## H2ac11 (Histone H2A type 1-G) in Mus musculus

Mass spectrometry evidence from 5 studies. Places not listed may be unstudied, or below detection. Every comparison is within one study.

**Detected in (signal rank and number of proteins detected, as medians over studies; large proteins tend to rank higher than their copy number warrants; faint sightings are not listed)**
blood basophils  rank 4 of 3700 (1 study)
AML12 cells  rank 21 of 4100 (1 study)
gastric epithelial cells  rank 260 of 4400 (1 study)
KP-1 cells  rank 2300 of 3600 (1 study)
KPK cells  rank 2400 of 3700 (1 study)

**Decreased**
cultured dorsal root ganglion explants of adult wild-type mice | oxaliplatin (25 uM, 48 h) vs vehicle | 3.2x (n=4)